# Arabidopsis thaliana RPS3B (Small ribosomal subunit protein uS3y)

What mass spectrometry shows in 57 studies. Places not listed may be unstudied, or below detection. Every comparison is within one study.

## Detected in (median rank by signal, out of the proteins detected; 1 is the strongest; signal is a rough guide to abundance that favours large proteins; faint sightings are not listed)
whole plant — #290 of 4600 (5 studies, 66 to 1600)
seed — #380 of 7800 (1 study)
seedling (Arabidopsis thaliana with Actinacidiphila cocklensis) — #270 of 2400 (1 study)
seedling (Arabidopsis thaliana with Actinacidiphila bryophytorum) — #300 of 2400 (1 study)
leaf epidermis — #380 of 3700 (1 study)
root — #500 of 5700 (6 studies, 120 to 1500)
leaf — #360 of 2600 (11 studies, middle half 220 to 640)
embryo — #330 of 1900 (1 study)
rosette — #430 of 2500 (5 studies, 54 to 750)
shoot — #710 of 5200 (4 studies, 330 to 2900)
leaf epidermis (Arabidopsis thaliana with Fusarium graminearum) — #620 of 3600 (1 study)
dry seed — #620 of 2800 (1 study)
seedling — #840 of 3800 (18 studies, middle half 280 to 990)
cultured cells — #990 of 3500 (3 studies, 350 to 1600)
cell suspension culture — #2600 of 4800 (1 study)
mature pollen — #2300 of 3700 (1 study)

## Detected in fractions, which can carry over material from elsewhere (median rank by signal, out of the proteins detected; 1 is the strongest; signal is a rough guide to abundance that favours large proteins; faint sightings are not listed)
leaf, membranes — #32 of 2600 (1 study)
inflorescence, nuclei-enriched extract — #60 of 3200 (1 study)
chloroplasts — #420 of 3700 (1 study)
root, plasma membrane — #500 of 4800 (1 study)

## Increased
roots of 11-day-old Arabidopsis thaliana seedlings; 10 mM KNO3 vs 1 mM KNO3, in Col-0 wild type: 1.7x (n=4)
shoots of Arabidopsis thaliana seedlings; 48 h phosphate resupply vs continued phosphate starvation: 3.1x (n=4)

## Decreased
whole seedlings of Arabidopsis thaliana Col-0 grown 3 days in the dark; 72 h white light vs 0 h (etiolated): 1.6x (n=3)
whole seedlings of Arabidopsis thaliana Col-0 grown 3 days in the dark; 96 h white light vs 0 h (etiolated): 1.6x (n=3)
Arabidopsis thaliana cell suspension cultures; light-grown vs dark-grown: 1.7x (n=4)